Title: Delta 2-isopentenyl pyrophosphate transferase-like protein (Q8TCX0) in Homo sapiens

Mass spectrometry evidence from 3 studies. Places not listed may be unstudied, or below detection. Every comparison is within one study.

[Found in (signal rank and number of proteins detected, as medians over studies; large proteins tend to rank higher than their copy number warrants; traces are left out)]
- EBC-1 cells | #850 of 7100 (1 study)
- interventricular septum | #1200 of 5400 (1 study)
- HEL cells | #3500 of 5500 (1 study)